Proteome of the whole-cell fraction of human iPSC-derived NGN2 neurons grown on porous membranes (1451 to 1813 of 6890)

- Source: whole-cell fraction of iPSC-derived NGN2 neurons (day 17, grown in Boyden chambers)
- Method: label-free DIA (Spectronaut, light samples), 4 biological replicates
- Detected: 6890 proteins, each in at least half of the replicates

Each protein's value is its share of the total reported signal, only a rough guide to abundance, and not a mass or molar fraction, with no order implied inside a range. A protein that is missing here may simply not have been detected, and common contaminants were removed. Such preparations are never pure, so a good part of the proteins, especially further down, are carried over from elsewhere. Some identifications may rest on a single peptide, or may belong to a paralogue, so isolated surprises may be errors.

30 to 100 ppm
Symbol,Protein id
AAK1,Q2M2I8
ACAA2,P42765
ACAD9,Q9H845
ACBD3,Q9H3P7
ACIN1,Q9UKV3
ACOT9,Q9Y305
ACSL4,O60488
ACTN2,P35609
ADSL,P30566
ADSS2,P30520
AFDN,P55196
AGL,P35573
AIDA,Q96BJ3
AIP,O00170
AKAP12,Q02952
ALDH16A1,Q8IZ83
ALDH3A2,P51648
ANP32E,Q9BTT0
ANXA7,P20073
AP1S2,P56377
AP3S1,Q92572
ARF6,P62330
ARL2,P36404
ARPC3,O15145
ASH2L,Q9UBL3
ASNS,P08243
ASPM,Q8IZT6
ATL1,Q8WXF7
ATP1B2,P14415
ATP5MJ,P56378
ATP5PD,O75947
ATP6V1C1,P21283
BAZ1B,Q9UIG0
BCLAF1,Q9NYF8
BDH1,Q02338
BLVRA,P53004
BRIX1,Q8TDN6
BZW1,Q7L1Q6
C11orf68,Q9H3H3
CADM2,Q8N3J6
CADPS,Q9ULU8
CAMK2G,Q13555
CARHSP1,Q9Y2V2
CARM1,Q86X55
CASK,O14936
CBX5,P45973
CCDC194,A0A1B0GVG4
CDH13,P55290
CDK5,Q00535
CELF3,Q5SZQ8
CHD7,Q9P2D1
CHLSN,Q9BRJ6
CLGN,O14967
CLIP2,Q9UDT6
CLTCL1,P53675
CNNM2,Q9H8M5
COLGALT1,Q8NBJ5
COPS3,Q9UNS2
COPZ1,P61923
CORO1A,P31146
CPNE3,O75131
CPNE7,Q9UBL6
CRACD,Q6ZU35
CSK,P41240
CSNK1A1,P48729
CSNK1E,P49674
CSNK2A2,P19784
CTNNB1,P35222
CTPS2,Q9NRF8
CUL1,Q13616
CUTA,O60888
CYTH2,Q99418
DARS2,Q6PI48
DCAKD,Q8WVC6
DDX31,Q9H8H2
DDX39A,O00148
DDX54,Q8TDD1
DHX16,O60231
DHX33,Q9H6R0
DIDO1,Q9BTC0
DMAC2L,Q99766
DNAJC6,O75061
DRG1,Q9Y295
EFL1,Q7Z2Z2
EFTUD2,Q15029
EHD1,Q9H4M9
EHD3,Q9NZN3
EIF1,P41567
EIF3M,Q7L2H7
EIF4G3,O43432
EMC2,Q15006
ENDOD1,O94919
ENO3,P13929
EPB41,P11171
EPHB2,P29323
ERAP1,Q9NZ08
ERC1,Q8IUD2
ESF1,Q9H501
EXOC4,Q96A65
FABP7,O15540
FAM162A,Q96A26
FAM169A,Q9Y6X4
FAM98B,Q52LJ0
FBXO22,Q8NEZ5
FKBP10,Q96AY3
FLAD1,Q8NFF5
FRY,Q5TBA9
FUBP1,Q96AE4
FUBP3,Q96I24
FXR2,P51116
GABBR1,Q9UBS5
GABBR2,O75899
GAP43,P17677
GAPVD1,Q14C86
GATD1,Q8NB37
GBA1,P04062
GDI1,P31150
GET4,Q7L5D6
GFPT1,Q06210
GFPT2,O94808
GNG2,P59768
GNG4,P50150
GPAA1,O43292
GPSM1,Q86YR5
GPX4,P36969
GRB2,P62993
GRIPAP1,Q4V328
GSK3A,P49840
GTF2F2,P13984
GTF2I,P78347
GUSB,P08236
GYS1,P13807
H1-10,Q92522
HADH,Q16836
HNRNPAB,Q99729
HNRNPF,P52597
HNRNPLL,Q8WVV9
IFT27,Q9BW83
IMP3,Q9NV31
IRF2BPL,Q9H1B7
ITSN1,Q15811
KBTBD11,O94819
KIF3A,Q9Y496
LAMTOR3,Q9UHA4
LARS2,Q15031
LINGO1,Q96FE5
LPCAT1,Q8NF37
LRBA,P50851
LUC7L3,O95232
LYPLA1,O75608
MAGED2,Q9UNF1
MAN2B1,O00754
MAP4K5,Q9Y4K4
MARCKS,P29966
MBLAC2,Q68D91
MCU,Q8NE86
ME3,Q16798
MFSD10,Q14728
MPC2,O95563
MRE11,P49959
MROH2B,Q7Z745
MRPL1,Q9BYD6
MRPL11,Q9Y3B7
MRPL13,Q9BYD1
MRPL15,Q9P015
MRPL17,Q9NRX2
MRPL18,Q9H0U6
MRPL23,Q16540
MRPL3,P09001
MRPL34,Q9BQ48
MRPL39,Q9NYK5
MRPL41,Q8IXM3
MRPL9,Q9BYD2
MRPS11,P82912
MRPS24,Q96EL2
MRPS27,Q92552
MRPS7,Q9Y2R9
MSH2,P43246
MSH6,P52701
MSI2,Q96DH6
MT-ND2,P03891
MTA3,Q9BTC8
MTCH1,Q9NZJ7
MYADM,Q96S97
MYO1C,O00159
MYO3B,Q8WXR4
NAGA,P17050
NAV1,Q8NEY1
NCSTN,Q92542
NDUFA6,P56556
NDUFAF4,Q9P032
NDUFB3,O43676
NDUFB8,O95169
NDUFB9,Q9Y6M9
NECTIN2,Q92692
NEMF,O60524
NOVA1,P51513
NRM,Q8IXM6
NT5C2,P49902
NTPCR,Q9BSD7
NUBP1,P53384
NUDC,Q9Y266
ODAD3,A5D8V7
OSGEP,Q9NPF4
OXA1L,Q15070
PACS1,Q6VY07
PACSIN2,Q9UNF0
PAIP1,Q9H074
PAM,P19021
PAXBP1,Q9Y5B6
PBX1,P40424
PCBP3,P57721
PCNP,Q8WW12
PDE6D,O43924
PDK1,Q15118
PDK3,Q15120
PDP1,Q9P0J1
PELP1,Q8IZL8
PGAM5,Q96HS1
PGAP1,Q75T13
PGM3,O95394
PGRMC2,O15173
PHIP,Q8WWQ0
PIGS,Q96S52
PIGT,Q969N2
PIP4K2B,P78356
PITPNM1,O00562
PLA2G15,Q8NCC3
PLOD3,O60568
PMPCB,O75439
PNKP,Q96T60
PNO1,Q9NRX1
PNP,P00491
POLR2E,P19388
POU3F2,P20265
PPCS,Q9HAB8
PPFIA3,O75145
PPIH,O43447
PPP1R10,Q96QC0
PPP2R5B,Q15173
PPP6R3,Q5H9R7
PRDX4,Q13162
PREB,Q9HCU5
PRKAA1,Q13131
PRMT8,Q9NR22
PRPF40A,O75400
PRPH,P41219
PRPSAP1,Q14558
PSMA3,P25788
PSMD14,O00487
PTGES2,Q9H7Z7
PYGL,P06737
RAB3B,P20337
RAB3C,Q96E17
RAB3GAP2,Q9H2M9
RAB5C,P51148
RAB7B,Q96AH8
RAB8A,P61006
RALB,P11234
RANBP1,P43487
RANBP2,P49792
RAP1A,P62834
RBM10,P98175
RBM17,Q96I25
RBM4,Q9BWF3
RECQL,P46063
RFC4,P35249
RHEB,Q15382
RHOA,P61586
RNASEH2A,O75792
RPL32,P62910
RPRD1A,Q96P16
RPS5,P46782
RRS1,Q15050
SARM1,Q6SZW1
SBDS,Q9Y3A5
SCAF1,Q9H7N4
SCRIB,Q14160
SEC11C,Q9BY50
SEC61G,P60059
SELENBP1,Q13228
SELENOI,Q9C0D9
SELENOO,Q9BVL4
SF3A3,Q12874
SF3B2,Q13435
SF3B6,Q9Y3B4
SGPL1,O95470
SH3BGRL2,Q9UJC5
SH3BGRL3,Q9H299
SH3GLB1,Q9Y371
SH3GLB2,Q9NR46
SIGMAR1,Q99720
SKIC2,Q15477
SKIC3,Q6PGP7
SLC1A5,Q15758
SLC30A9,Q6PML9
SLC37A3,Q8NCC5
SLC39A14,Q15043
SLC4A10,Q6U841
SMAP,O00193
SMARCB1,Q12824
SMARCC2,Q8TAQ2
SMC3,Q9UQE7
SNRPF,P62306
SNX1,Q13596
SNX2,O60749
SNX27,Q96L92
SNX4,O95219
SON,P18583
SPAG9,O60271
SPCS2,Q15005
SPRYD4,Q8WW59
SRGAP2,O75044
SRP72,O76094
SRR,Q9GZT4
ST14,Q9Y5Y6
STAU1,O95793
STK26,Q9P289
STRIP1,Q5VSL9
STRN,O43815
SUMF2,Q8NBJ7
SUPT16H,Q9Y5B9
SURF1,Q15526
TBC1D24,Q9ULP9
TBCA,O75347
TBCD,Q9BTW9
TECR,Q9NZ01
TJP1,Q07157
TKFC,Q3LXA3
TMEM63B,Q5T3F8
TMEM87A,Q8NBN3
TMX1,Q9H3N1
TOLLIP,Q9H0E2
TOP2A,P11388
TP53I11,O14683
TPD52L2,O43399
TPT1,P13693
TRIM46,Q7Z4K8
TRIM71,Q2Q1W2
TRIO,O75962
TSFM,P43897
TXNDC17,Q9BRA2
UBE3A,Q05086
UCHL5,Q9Y5K5
UMPS,P11172
UQCRH,P07919
VAMP2,P63027
VPS11,Q9H270
VPS26A,O75436
VPS45,Q9NRW7
VPS52,Q8N1B4
VRK1,Q99986
WBP11,Q9Y2W2
WDR47,O94967
XPO5,Q9HAV4
XPOT,O43592
YARS2,Q9Y2Z4
YES1,P07947
YIPF3,Q9GZM5
YWHAQ,P27348
ZC3H15,Q8WU90
ZMIZ1,Q9ULJ6
ZNF207,O43670